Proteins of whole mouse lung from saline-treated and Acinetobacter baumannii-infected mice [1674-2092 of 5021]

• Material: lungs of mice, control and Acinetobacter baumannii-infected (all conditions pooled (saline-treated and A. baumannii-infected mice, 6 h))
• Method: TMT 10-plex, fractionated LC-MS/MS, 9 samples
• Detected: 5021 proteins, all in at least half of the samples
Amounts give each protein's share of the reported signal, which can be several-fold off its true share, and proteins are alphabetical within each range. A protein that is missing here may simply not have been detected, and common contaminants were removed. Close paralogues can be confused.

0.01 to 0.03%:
• Abr
• Acaa1a/Acaa1b
• Acat2
• Acot13
• Acy1
• Adgre5
• Adgrf5
• Adss1
• Aimp1
• Aldh16a1
• Aldh3a1
• Angpt2
• Ankrd13a
• Ano1
• Ano6
• Apex1
• Aprt
• Arap1
• Arap3
• Arhgap21
• Arhgap5
• Arhgef11
• Arih1
• Arpc1a
• Ash2l
• Atad3a
• Ate1
• Atl3
• Atp11a
• Atp11c
• Atp1a2
• Atp5if1
• Atp6v1c1
• Atp6v1d
• Atxn2
• B2m
• Bag1
• Bag6
• Baiap2
• Bcat2
• Becn1
• Bin1
• Bpnt1
• Brk1
• Ca3
• Cacybp
• Cad
• Cars1
• Casp6
• Cavin3
• Cbl
• Cd151
• Cd200
• Cdc42bpa
• Cdc42ep4
• Cdc5l
• Cdk5rap3
• Celf2
• Cenpv
• Ces2g
• Chp1
• Ciapin1
• Clasp1
• Clec14a
• Clip2
• Cmas
• Cmtr1
• Col4a4
• Colec12
• Colgalt1
• Cops2
• Cops3
• Coro1b
• Cpq
• Cpsf7
• Cpt1a
• Crk
• Cryzl1
• Csnk1a1
• Csnk1e
• Ctps1
• Ctsz
• Cttnbp2nl
• Cul1
• Cul3
• Cxadr
• Cyb5b
• Cyp2s1
• Dbn1
• Dcn
• Ddt
• Ddx23
• Ddx42
• Ddx6
• Dennd3
• Dennd4c
• Dhx29
• Diaph2
• Dkc1
• Dmtn
• Dnajb11
• Dnajc7
• Dnajc9
• Dpp7
• Dpt
• Dysf
• Eci2
• Eef1d
• Eif2a
• Eif2b3
• Eif3e
• Eif3g
• Eif5
• Eloc
• Elp1
• Emc1
• Emc8
• Eno3
• Ensa
• Epn2
• Ergic1
• Exoc1
• Exoc3
• Exoc8
• F5
• Fah
• Fam3c
• Fam98b
• Farsa
• Fbln2
• Filip1l
• Fxr2
• Gak
• Galk1
• Gatd3
• Gmfb
• Gmpr2
• Gnao1
• Gnaq
• Gnpda1
• Gns
• Golga1
• Golga3
• Gorasp1
• Gorasp2
• Gpc4
• Gps1
• Grcc10
• Gripap1
• Grn
• Gstt1
• Gucy1a2
• Guk1
• Gusb
• H1-5
• Hagh
• Hcls1
• Hdgfl2
• Hdgfl3
• Heatr5b
• Hectd3
• Hmgb3
• Hmgcl
• Hnrnph2
• Hprt1
• Hras
• Hyi
• Idh3g
• Ifit3
• Igfbp7
• Ik
• Ikbkb
• Inpp5d
• Ipo7
• Isoc1
• Itga5
• Itgam
• Itih1
• Itih2
• Itsn1
• Ivd
• Kank4
• Kctd12
• Kif3b
• Larp1
• Lmtk2
• Lrch1
• Lrpap1
• Lrrc1
• Lrrc40
• Lrrc45
• Lrrc8c
• Ltbp1
• Ltbp2
• Mab21l4
• Man2a1
• Map2k1
• Map3k20
• Mapk14
• Mapk9
• Mapre2
• Mbl1
• Mbl2
• Mdp1
• Mesd
• Mif
• Misp3
• Mmrn1
• Mmrn2
• Mndal
• Mogs
• Mon2
• Mov10
• Mpp7
• Mpst
• Msi2
• Mtch1
• Mthfd1l
• Mtmr6
• Myom1
• Naalad2
• Naca
• Naga
• Naxd
• Nbas
• Ncdn
• Ncoa5
• Ndufa10
• Ndufa12
• Ndufa7
• Ndufv2
• Nedd8
• Nemf
• Nfkb1
• Nfs1
• Nipbl
• Nisch
• Nit1
• Nit2
• Nlrx1
• Nolc1
• Nop58
• Npc1
• Npepl1
• Nploc4
• Nptn
• Nqo1
• Nrdc
• Nucb2
• Nup155
• Nup205
• Nup98
• Nxf1
• Obp1b
• Ocln
• Osbp
• Palm
• Palmd
• Pard3
• Pawr
• Pbrm1
• Pcbd2
• Pcbp2
• Pcmt1
• Pcna
• Pdcd6
• Pdgfra
• Pdlim3
• Pdlim7
• Pef1
• Pex19
• Pfkfb2
• Pip4k2a
• Pkn1
• Plbd1
• Plcb1
• Plod3
• Plpp3
• Plxdc2
• Pnn
• Poglut3
• Polr2a
• Polr2b
• Ppbp
• Ppm1a
• Ppm1f
• Ppm1g
• Ppme1
• Ppp1cb
• Ppp1r12b
• ppp2r5d
• Ppp2r5e
• Prdx3
• Prkar2b
• Prkd2
• Psmb3
• Psmb4
• Psmb5
• Psmb8
• Psmb9
• Psmd14
• Ptgr3
• Ptpn12
• Rab10
• Raly
• Ranbp1
• Rap1a
• Rap1gds1
• Rap2a
• Raph1
• Rasa1
• Rbm3
• Rbm39
• Rbm7
• Rcc2
• Rcn2
• Rdh14
• Reep5
• Relch
• Reps2
• Rnf40
• Rpl13
• Rpl15
• Rpl17
• Rpl18
• Rpl18a
• Rpl28
• Rpl31
• Rpl38
• Rprd1b
• Rps18
• Rps7
• Rrm1
• S100g
• Sbf1
• Sec14l2
• Sec16a
• Sec24b
• Sec24c
• Sephs1
• Septin8
• Serpina6
• Sestd1
• Set
• Sgpl1
• Sh3gl1/Sh3gl2
• Sh3glb1
• Sh3glb2
• Sh3kbp1
• Sh3pxd2b
• Sirt2
• Slc25a1
• Slfn5
• Smarcd2
• Smtn
• Smu1
• Snap23
• Snrpa1
• Snx12
• Snx18
• Snx3
• Snx9
• Sp100
• Sptlc2
• Srbd1
• Srgap2
• Srl
• Srp54
• Ssr1
• Stam2
• Stim1
• Strn3
• Supt6h
• Tab1
• Tanc1
• Taok1
• Taok3
• Tbc1d2
• Tcea1
• Tcn2
• Tex264
• Tfam
• Tfrc
• Tgfbi
• Thoc2
• Thyn1
• Tm9sf3
• Tmcc3
• Tmem30a
• Tnc
• Tnni3
• Tom1l2
• Tpd52
• Tsc22d1
• Tspan9
• Twf1
• Txndc12
• Txnl1
• Uba6
• Ube2h
• Ugt1a6
• Uqcrb
• Uqcrfs1
• Uqcrq
• Urod
• Usp47
• Vamp8
• Vbp1
• Vps13a
• Vps26a
• Vps28
• Vps35l
• Vsnl1
• Vta1
• Wasf2
• Wbp11
• Wdr82
• Yap1
• Zranb2